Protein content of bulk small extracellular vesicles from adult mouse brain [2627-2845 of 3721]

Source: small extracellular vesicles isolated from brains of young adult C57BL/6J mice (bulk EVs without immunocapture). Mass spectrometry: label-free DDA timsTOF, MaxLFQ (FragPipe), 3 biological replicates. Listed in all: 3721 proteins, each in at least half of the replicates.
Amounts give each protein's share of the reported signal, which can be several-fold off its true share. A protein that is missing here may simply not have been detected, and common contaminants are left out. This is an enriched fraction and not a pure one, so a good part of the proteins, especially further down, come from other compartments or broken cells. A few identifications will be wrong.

Bag2 (BAG family molecular chaperone regulator 2): 78 ppm; Tubal3 (Tubulin alpha chain-like 3): 78 ppm; Mtmr7 (Phosphatidylinositol-3-phosphate phosphatase MTMR7): 78 ppm; Scn1a (Sodium channel protein type 1 subunit alpha): 78 ppm; Gpx3 (Glutathione peroxidase 3): 78 ppm; Mrpl28 (Large ribosomal subunit protein bL28m): 78 ppm; Atxn10 (Ataxin-10): 78 ppm; Wwp1 (NEDD4-like E3 ubiquitin-protein ligase WWP1): 78 ppm; Cops7a (COP9 signalosome complex subunit 7a): 78 ppm; Dync1i2 (Cytoplasmic dynein 1 intermediate chain 2): 77 ppm; Ndufa8 (NADH dehydrogenase [ubiquinone] 1 alpha subcomplex subunit 8): 77 ppm; Dpy19l3 (Protein C-mannosyl-transferase DPY19L3): 77 ppm; Katnb1 (Katanin p80 WD40 repeat-containing subunit B1): 77 ppm; Polr2c (DNA-directed RNA polymerase II subunit RPB3): 77 ppm; Eif4e (Eukaryotic translation initiation factor 4E): 77 ppm; Capns1 (Calpain small subunit 1): 77 ppm; Ndufb3 (NADH dehydrogenase [ubiquinone] 1 beta subcomplex subunit 3): 77 ppm.
Diaph2 (Protein diaphanous homolog 2): 77 ppm; Acat1 (Acetyl-CoA acetyltransferase, mitochondrial): 77 ppm; Npr2 (Atrial natriuretic peptide receptor 2): 77 ppm; Ptpn23 (Tyrosine-protein phosphatase non-receptor type 23): 77 ppm; Gna12 (Guanine nucleotide-binding protein subunit alpha-12): 77 ppm; Pdcd5 (Programmed cell death protein 5): 77 ppm; Asns (Asparagine synthetase [glutamine-hydrolyzing]): 77 ppm; Cntn4 (Contactin-4): 77 ppm; Asphd2 (Aspartate beta-hydroxylase domain-containing protein 2): 77 ppm; Hdgf (Hepatoma-derived growth factor): 77 ppm, seen in 2 of 3; Slc39a11 (Zinc transporter ZIP11): 77 ppm; Aldh1a2 (Retinal dehydrogenase 2): 77 ppm; Lnpk (Endoplasmic reticulum junction formation protein lunapark): 77 ppm; Ogdh (2-oxoglutarate dehydrogenase complex component E1): 77 ppm; Ubl4a (Ubiquitin-like protein 4A): 77 ppm; Lemd2 (LEM domain-containing protein 2): 76 ppm; Cars1 (Cysteine--tRNA ligase, cytoplasmic): 76 ppm.
Mfsd2a (Sodium-dependent lysophosphatidylcholine symporter 1): 76 ppm; Cacna2d2 (Voltage-dependent calcium channel subunit alpha-2/delta-2): 76 ppm; Slc5a5 (Sodium/iodide cotransporter): 76 ppm; Akr7a2 (Aflatoxin B1 aldehyde reductase member 2): 76 ppm; Rpl22l1 (Ribosomal protein eL22-like 1): 76 ppm; Gsk3a (Glycogen synthase kinase-3 alpha): 76 ppm; Brinp1 (BMP/retinoic acid-inducible neural-specific protein 1): 76 ppm; Eif6 (Eukaryotic translation initiation factor 6): 76 ppm; Dld (Dihydrolipoyl dehydrogenase, mitochondrial): 76 ppm; Dnah17 (Dynein axonemal heavy chain 17): 76 ppm; Kctd3 (BTB/POZ domain-containing protein KCTD3): 76 ppm; Apoc1 (Apolipoprotein C-I): 76 ppm; Cygb (Cytoglobin): 76 ppm; Mapk8 (Mitogen-activated protein kinase 8): 76 ppm; Trp53i11 (Tumor protein p53-inducible protein 11): 76 ppm; Slc7a10 (Asc-type amino acid transporter 1): 76 ppm; Eif2b5 (Translation initiation factor eIF2B subunit epsilon): 76 ppm.
Abhd17b (Alpha/beta hydrolase domain-containing protein 17B): 76 ppm; Fut8 (Alpha-(1,6)-fucosyltransferase): 75 ppm; Hip1 (Huntingtin-interacting protein 1): 75 ppm; Gramd1a (Protein Aster-A): 75 ppm, seen in 2 of 3; Mtap (S-methyl-5'-thioadenosine phosphorylase): 75 ppm; Pcbp2 (Poly(rC)-binding protein 2): 75 ppm, seen in 2 of 3; FAM120A (Constitutive coactivator of PPAR-gamma-like protein 1): 75 ppm, seen in 2 of 3; Ntng1 (Netrin-G1): 75 ppm; Taok1 (Serine/threonine-protein kinase TAO1): 75 ppm; Shoc2 (Leucine-rich repeat protein SHOC-2): 75 ppm, seen in 2 of 3; Pld2 (Phospholipase D2): 75 ppm; Map2k6 (Dual specificity mitogen-activated protein kinase kinase 6): 75 ppm; Klc2 (Kinesin light chain 2): 75 ppm; Gclc (Glutamate--cysteine ligase catalytic subunit): 75 ppm; Lrrtm3 (Leucine-rich repeat transmembrane neuronal protein 3): 75 ppm; Ppp1cc (Serine/threonine-protein phosphatase PP1-gamma catalytic subunit): 75 ppm; Ndufa13 (NADH dehydrogenase [ubiquinone] 1 alpha subcomplex subunit 13): 75 ppm.
Svip (Small VCP/p97-interacting protein): 75 ppm; Nmd3 (60S ribosomal export protein NMD3): 75 ppm; Ufc1 (Ubiquitin-fold modifier-conjugating enzyme 1): 75 ppm; Nrp2 (Neuropilin-2): 75 ppm; Oxsr1 (Serine/threonine-protein kinase OSR1): 75 ppm; Ddc (Aromatic-L-amino-acid decarboxylase): 75 ppm; Ctsz (Cathepsin Z): 74 ppm; Crkl (Crk-like protein): 74 ppm; Ndrg1 (Protein NDRG1): 74 ppm; Kcnc1 (Voltage-gated potassium channel KCNC1): 74 ppm; Ccdc47 (PAT complex subunit CCDC47): 74 ppm, seen in 2 of 3; Lars1 (Leucine--tRNA ligase, cytoplasmic): 74 ppm; Ehd2 (EH domain-containing protein 2): 74 ppm; Txnl1 (Thioredoxin-like protein 1): 74 ppm; Ranbp9 (Ran-binding protein 9): 74 ppm; Ppp6c (Serine/threonine-protein phosphatase 6 catalytic subunit): 74 ppm; Stim2 (Stromal interaction molecule 2): 74 ppm.
Srm (Spermidine synthase): 74 ppm; Tmem231 (Transmembrane protein 231): 74 ppm; Dync1li2 (Cytoplasmic dynein 1 light intermediate chain 2): 74 ppm; Drg2 (Developmentally-regulated GTP-binding protein 2): 74 ppm; Sdf2 (Stromal cell-derived factor 2): 74 ppm; Ttll12 (Tubulin--tyrosine ligase-like protein 12): 74 ppm; Snx2 (Sorting nexin-2): 74 ppm; Parva (Alpha-parvin): 73 ppm; Sst (Somatostatin): 73 ppm; Por (NADPH--cytochrome P450 reductase): 73 ppm; Stambp (STAM-binding protein): 73 ppm; Cops5 (COP9 signalosome complex subunit 5): 73 ppm; Chordc1 (Cysteine and histidine-rich domain-containing protein 1): 73 ppm; Tlcd4 (TLC domain-containing protein 4): 73 ppm; Efna3 (Ephrin-A3): 73 ppm; Mrpl19 (Large ribosomal subunit protein bL19m): 73 ppm; Kpna3 (Importin subunit alpha-4): 73 ppm.
Tnpo2 (Transportin-2): 73 ppm; Pa2g4 (Proliferation-associated protein 2G4): 73 ppm; Prkg2 (cGMP-dependent protein kinase 2): 73 ppm; Lss (Lanosterol synthase): 73 ppm; Sar1b (Small COPII coat GTPase SAR1B): 73 ppm; B3galt5 (Beta-1,3-galactosyltransferase 5): 73 ppm, seen in 2 of 3; Aco1 (Cytoplasmic aconitate hydratase): 73 ppm; Syncrip (Heterogeneous nuclear ribonucleoprotein Q): 73 ppm; Slco2b1 (Solute carrier organic anion transporter family member 2B1): 73 ppm; Arvcf (Splicing regulator ARVCF): 73 ppm; Timm8a1 (Mitochondrial import inner membrane translocase subunit Tim8 A): 73 ppm, seen in 2 of 3; Cthrc1 (Collagen triple helix repeat-containing protein 1): 73 ppm; Ly86 (Lymphocyte antigen 86): 73 ppm; Pdap1 (28 kDa heat- and acid-stable phosphoprotein): 72 ppm; Tmem151b (Transmembrane protein 151B): 72 ppm; Bcas3 (BCAS3 microtubule associated cell migration factor): 72 ppm; Fermt3 (Fermitin family homolog 3): 72 ppm.
Kifbp (KIF-binding protein): 72 ppm, seen in 2 of 3; Mrpl44 (Large ribosomal subunit protein mL44): 72 ppm; Ptprg (Receptor-type tyrosine-protein phosphatase gamma): 72 ppm; Rap1gap2 (Rap1 GTPase-activating protein 2): 72 ppm; Ppp1r16a (Protein phosphatase 1 regulatory subunit 16A): 72 ppm; Cemip2 (Cell surface hyaluronidase): 72 ppm; Ndufs3 (NADH dehydrogenase [ubiquinone] iron-sulfur protein 3, mitochondrial): 72 ppm; Enpp2 (Autotaxin): 72 ppm; Clic6 (Chloride intracellular channel protein 6): 72 ppm; Pgm3 (Phosphoacetylglucosamine mutase): 72 ppm; Agap3 (Arf-GAP with GTPase, ANK repeat and PH domain-containing protein 3): 72 ppm; Vti1a (Vesicle transport through interaction with t-SNAREs homolog 1A): 72 ppm; Gpr155 (Lysosomal cholesterol signaling protein): 72 ppm; Slc6a20a (Sodium- and chloride-dependent transporter XTRP3A): 72 ppm; Wdr11 (WD repeat-containing protein 11): 72 ppm; Lrrc8b (Volume-regulated anion channel subunit LRRC8B): 72 ppm; Gcn1 (Stalled ribosome sensor GCN1): 72 ppm.
Gstz1 (Maleylacetoacetate isomerase): 72 ppm; Pgls (6-phosphogluconolactonase): 72 ppm; Il1rap (Interleukin-1 receptor accessory protein): 72 ppm; Pbdc1 (Protein PBDC1): 72 ppm; Cdc40 (Pre-mRNA-processing factor 17): 72 ppm; Slc4a8 (Electroneutral sodium bicarbonate exchanger 1): 71 ppm; Grcc10 (Protein C10): 71 ppm; Arhgef7 (Rho guanine nucleotide exchange factor 7): 71 ppm; Dgki (Diacylglycerol kinase iota): 71 ppm; Ptp4a2 (Protein tyrosine phosphatase type IVA 2): 71 ppm; Selenom (Selenoprotein M): 71 ppm; Elp1 (Elongator complex protein 1): 71 ppm; Sypl2 (Synaptophysin-like protein 2): 71 ppm; Cnot1 (CCR4-NOT transcription complex subunit 1): 71 ppm; Ppp2r2d (Serine/threonine-protein phosphatase 2A 55 kDa regulatory subunit B delta isoform): 71 ppm; Hnrnpa0 (Heterogeneous nuclear ribonucleoprotein A0): 71 ppm; Snrpa (U1 small nuclear ribonucleoprotein A): 71 ppm.
Wdr26 (WD repeat-containing protein 26): 71 ppm; Elp3 (Elongator complex protein 3): 71 ppm; Ptpn5 (Tyrosine-protein phosphatase non-receptor type 5): 71 ppm; Gfra2 (GDNF family receptor alpha-2): 71 ppm; Gtpbp4 (GTP-binding protein 4): 71 ppm, seen in 2 of 3; Necab1 (N-terminal EF-hand calcium-binding protein 1): 71 ppm; Rgs20 (Regulator of G-protein signaling 20): 71 ppm; Pdhx (Pyruvate dehydrogenase protein X component, mitochondrial): 71 ppm; Ndufs7 (NADH dehydrogenase [ubiquinone] iron-sulfur protein 7, mitochondrial): 71 ppm; Adam11 (Disintegrin and metalloproteinase domain-containing protein 11): 71 ppm; Dcakd (Dephospho-CoA kinase domain-containing protein): 71 ppm, seen in 2 of 3; Clec10a (C-type lectin domain family 10 member A): 71 ppm, seen in 2 of 3; Use1 (Vesicle transport protein USE1): 71 ppm; Nudt2 (Bis(5'-nucleosyl)-tetraphosphatase [asymmetrical]): 71 ppm; Hmox2 (Heme oxygenase 2): 71 ppm; Bles03 (UPF0696 protein C11orf68 homolog): 71 ppm; Cyth1 (Cytohesin-1): 70 ppm.
Mrpl17 (Large ribosomal subunit protein bL17m): 70 ppm; Cryl1 (Lambda-crystallin homolog): 70 ppm; Niban2 (Protein Niban 2): 70 ppm; Camk4 (Calcium/calmodulin-dependent protein kinase type IV): 70 ppm; Pick1 (PRKCA-binding protein): 70 ppm; Atg3 (Ubiquitin-like-conjugating enzyme ATG3): 70 ppm; Chmp2a (Charged multivesicular body protein 2a): 70 ppm; Maea (E3 ubiquitin-protein transferase MAEA): 70 ppm; Numbl (Numb-like protein): 70 ppm; Dbnl (Drebrin-like protein): 70 ppm; Csnk1g1 (Casein kinase I isoform gamma-1): 70 ppm; Ppm1f (Protein phosphatase 1F): 70 ppm; Snx1 (Sorting nexin-1): 70 ppm; Camkk2 (Calcium/calmodulin-dependent protein kinase kinase 2): 70 ppm; Plxdc1 (Plexin domain-containing protein 1): 70 ppm; Osbpl6 (Oxysterol-binding protein-related protein 6): 70 ppm; Abraxas2 (BRISC complex subunit Abraxas 2): 70 ppm.
Snap23 (Synaptosomal-associated protein 23): 70 ppm; Slc6a6 (Sodium- and chloride-dependent taurine transporter): 70 ppm; Mrc1 (Macrophage mannose receptor 1): 70 ppm, seen in 2 of 3; Ptk2 (Focal adhesion kinase 1): 70 ppm; Kcnh7 (Voltage-gated inwardly rectifying potassium channel KCNH7): 70 ppm; Gla (Alpha-galactosidase A): 70 ppm; Acot1 (Acyl-coenzyme A thioesterase 1): 70 ppm; Atp11b (Phospholipid-transporting ATPase IF): 70 ppm; Gsr (Glutathione reductase, mitochondrial): 70 ppm; Ehbp1 (EH domain-binding protein 1): 70 ppm, seen in 2 of 3; Nectin1 (Nectin-1): 70 ppm; Sppl2b (Signal peptide peptidase-like 2B): 70 ppm; Mdp1 (Magnesium-dependent phosphatase 1): 69 ppm; Cul4a (Cullin-4A): 69 ppm; Elmod1 (ELMO domain-containing protein 1): 69 ppm; Osbpl8 (Oxysterol-binding protein-related protein 8): 69 ppm; Pcdhga4 (Protocadherin gamma-A4): 69 ppm.
Maip1 (m-AAA protease-interacting protein 1, mitochondrial): 69 ppm; Arhgap21 (Rho GTPase-activating protein 21): 69 ppm, seen in 2 of 3; Gnl1 (Guanine nucleotide-binding protein-like 1): 69 ppm; Evl (Ena/VASP-like protein): 69 ppm; Phkb (Phosphorylase b kinase regulatory subunit beta): 69 ppm; Trim3 (Tripartite motif-containing protein 3): 69 ppm; Slc26a7 (Anion exchange transporter): 69 ppm, seen in 2 of 3; Cttn (Src substrate cortactin): 69 ppm; Acat2 (Acetyl-CoA acetyltransferase, cytosolic): 69 ppm; Dmwd (Dystrophia myotonica WD repeat-containing protein): 69 ppm; Slc16a2 (Monocarboxylate transporter 8): 69 ppm; Spred1 (Sprouty-related, EVH1 domain-containing protein 1): 69 ppm; Slc7a2 (Cationic amino acid transporter 2): 69 ppm; Pgam5 (Serine/threonine-protein phosphatase PGAM5, mitochondrial): 69 ppm; Jak1 (Tyrosine-protein kinase JAK1): 69 ppm.